Caenorhabditis elegans CELE_Y116A8C.27, ATP synthase mitochondrial F1 complex assembly factor 2

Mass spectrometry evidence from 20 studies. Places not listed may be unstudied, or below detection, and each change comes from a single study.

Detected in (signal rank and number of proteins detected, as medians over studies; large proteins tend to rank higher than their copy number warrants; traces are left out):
larva [no. 850 of 3300 (1 study)]
dauer larva [no. 930 of 3100 (1 study)]
whole body [no. 1400 of 5100 (4 studies, 920 to 1700)]
whole worm [no. 910 of 1400 (1 study)]
gonad [no. 1200 of 2500 (1 study)]
whole animal [no. 1700 of 4300 (3 studies, 1300 to 2000)]
intestine [no. 1200 of 2100 (1 study)]
young adult [no. 2000 of 5200 (2 studies, 1600 to 2500)]
whole organism [no. 1900 of 4100 (6 studies, 1200 to 2300)]

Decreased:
day 6 vs day 0, wild type [insoluble protein aggregates from Caenorhabditis elegans]: 3.8-fold (n=3)
added Sip1 vs no added chaperone [insoluble fraction of lysate from non-synchronized hsp-17 deletion Caenorhabditis elegans heated at 37 °C]: 1.6-fold (n=4)